Slc15a1 (Solute carrier family 15 member 1), Mus musculus [Q9JIP7]

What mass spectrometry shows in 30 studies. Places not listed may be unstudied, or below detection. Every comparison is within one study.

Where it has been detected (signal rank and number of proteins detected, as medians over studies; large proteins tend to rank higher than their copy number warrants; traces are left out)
  intestinal villus [#280 of 1000 (1 study)]
  small intestine epithelium [#610 of 4200 (2 studies, 300 to 920)]
  intestinal juice [#200 of 360 (1 study)]
  feces (microbial community with Mus musculus) [#320 of 720 (2 studies, 240 to 390)]
  jejunum [#1200 of 4500 (4 studies, 530 to 2300)]
  intestine [#1700 of 7600 (3 studies, 340 to 3200)]
  small intestine [#2000 of 6000 (2 studies, 1200 to 2800)]
  intestinal epithelial cells [#2300 of 7300 (1 study)]
  ileum [#2200 of 6100 (1 study)]
  saliva [#1800 of 2700 (1 study)]
  colon epithelial cells [#3200 of 7300 (2 studies, 2500 to 4000)]
  embryonic stem cells [#4200 of 6100 (3 studies, 2500 to 4800)]

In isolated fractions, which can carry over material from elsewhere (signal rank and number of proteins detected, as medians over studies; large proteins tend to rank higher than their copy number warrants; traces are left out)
  intestine, integral membranes [#150 of 1900 (1 study)]
  embryonic stem cells, cell surface [#170 of 1000 (1 study)]

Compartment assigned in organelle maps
  plasma membrane [E14TG2a cells]

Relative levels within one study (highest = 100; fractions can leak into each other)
  intestinal villus 100, intestinal smooth muscle 7

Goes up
  hymeglusin vs untreated control, in mouse small intestinal organoids grown in culture: 3.9-fold (n=3)
  differentiated enterocyte-like state (Wnt inhibition with IWP-2) vs crypt-like state (Wnt stimulation with CHIR99021), in mini-gut organoids grown from mouse Lgr5+ intestinal stem cells in Matrigel: quantified only in differentiated (n=3)
  differentiated (Wnt inhibition, IWP-2) vs crypt-like (Wnt stimulation, CHIR99021), in mini-gut organoids grown in Matrigel from mouse Lgr5+ intestinal stem cells: quantified only in Differentiated (n=3)
  dietary restriction vs ad libitum feeding, in Lgr5-high intestinal stem cells sorted from small intestinal crypts of old mice: 4.9-fold (n=4)
  dietary restriction vs ad libitum feeding, in small intestinal crypts of young mice: 1.9-fold (n=4)

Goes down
  wild-type C. rodentium-attached cells (6 dpi) vs uninfected, in EpCAM+ colonic epithelial cells sorted from distal colon of C57BL/6 mice: 4.2-fold (n=3)
  CRM12 C. rodentium-attached cells (6 dpi) vs uninfected, in EpCAM+ colonic epithelial cells sorted from distal colon of C57BL/6 mice: 3.3-fold (n=3)
  72 h of epiblast-like cell induction vs untreated, in mouse embryonic stem cells (E14TG2a) differentiated towards epiblast-like cells: 2.2-fold (n=4)
  serum/LIF steady state vs 2iL ground state, in mouse E14Tg2a embryonic stem cells: quantified only in 2iL ground state (n=3)
  epiblast-like stem cells (72 h) vs 2iL ground state, in mouse E14Tg2a embryonic stem cells: quantified only in 2iL ground state (n=3)
  2iL to serum/LIF for 1 day vs 2iL, in mouse E14Tg2a embryonic stem cells: quantified only in 2iL ground state (n=3)
  2iL to serum/LIF for 3 days vs 2iL, in mouse E14Tg2a embryonic stem cells: quantified only in 2iL ground state (n=3)
  2iL to serum/LIF for 7 days vs 2iL, in mouse E14Tg2a embryonic stem cells: quantified only in 2iL ground state (n=3)
  wild-type Citrobacter rodentium infection vs uninfected, in intestinal epithelial cells isolated from the colon of mice: 4.5-fold (n=2)

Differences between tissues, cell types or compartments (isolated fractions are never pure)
  crypt region (Paneth cell-enriched) vs villi, in laser-capture microdissected regions of mouse small intestine: quantified only in villi (n=3)
  Lgr5-high cells vs Lgr5-low cells, in Mus musculus: 2.6-fold lower (n=12)
  epithelial cell-enriched fraction vs whole jejunum tissue, in Mus musculus: 4.2-fold higher (n=9)